Title: NP_001191699.1, O-acetyl-ADP-ribose deacetylase MACROD1, Sus scrofa

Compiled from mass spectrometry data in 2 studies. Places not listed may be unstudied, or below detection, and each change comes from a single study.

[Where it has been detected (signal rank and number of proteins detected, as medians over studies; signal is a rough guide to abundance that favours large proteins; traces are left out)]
triceps brachii muscle: #140 of 950 (1 study)
biceps femoris muscle: #140 of 910 (1 study)
skeletal muscle: #230 of 1800 (2 studies, 220 to 230)
skeletal muscle (thigh): #400 of 1700 (1 study)
heart: #450 of 1300 (2 studies, 390 to 510)
skeletal muscle (upper arm): #500 of 1600 (1 study)

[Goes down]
skeletal muscle of domestic pigs; DMD exon 52 deletion vs wild type, younger than 1 week: 1.8-fold (n=4)